## Arabidopsis thaliana GSO2, LRR receptor-like serine/threonine-protein kinase GSO2

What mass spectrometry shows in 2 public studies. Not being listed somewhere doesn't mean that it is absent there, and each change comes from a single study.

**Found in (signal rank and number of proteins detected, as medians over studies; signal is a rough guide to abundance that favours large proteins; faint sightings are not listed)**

- embryo	rank 880 of 1900 (1 study)

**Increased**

- seeds of Arabidopsis thaliana accession Col-0 | imbibed (48 h) vs after-ripened seeds, monosomal fraction | 2.5x (n=3)

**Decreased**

- seeds of Arabidopsis thaliana accession Cvi-0 vs seeds of Arabidopsis thaliana accession Col-0 | Cvi-0 vs Col-0, imbibed seeds, polysomal fraction | 4.2x (n=3)